== Plasmodium falciparum 10 kDa chaperonin (PF3D7_1215300) [Q8I5Q3] ==

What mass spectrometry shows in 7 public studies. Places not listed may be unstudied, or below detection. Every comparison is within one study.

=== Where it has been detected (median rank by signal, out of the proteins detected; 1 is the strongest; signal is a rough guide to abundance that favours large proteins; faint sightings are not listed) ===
- asexual blood stage (Plasmodium falciparum with Homo sapiens); no. 150 of 5900 (1 study)
- cultured cells (Plasmodium falciparum with Homo sapiens); no. 160 of 2500 (1 study)
- stage V gametocytes; no. 160 of 2300 (1 study)
- cultured cells; no. 260 of 3800 (2 studies, 220 to 290)
- gametocytes; no. 650 of 4300 (1 study)

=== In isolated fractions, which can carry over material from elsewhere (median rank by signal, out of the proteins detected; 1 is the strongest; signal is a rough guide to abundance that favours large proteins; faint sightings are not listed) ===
- gametocytes, 35-45% sucrose fraction; no. 210 of 1700 (1 study)
- gametocytes, 45-60% sucrose fraction; no. 270 of 1700 (1 study)
- gametocytes, 25-35% sucrose fraction; no. 340 of 1600 (1 study)

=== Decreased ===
- Plasmodium falciparum IGP2 gametocytes in cultured human red blood cells; DPL deletion vs wild type, day 6: 1.6-fold (n=4)

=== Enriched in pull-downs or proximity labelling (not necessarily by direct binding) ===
- anti-FLAG pull-downs from stage V gametocytes of Plasmodium falciparum NF54/iGP2; Pfs230-FLAG pull-down vs wild-type (untagged) pull-down: 2.6-fold (n=3)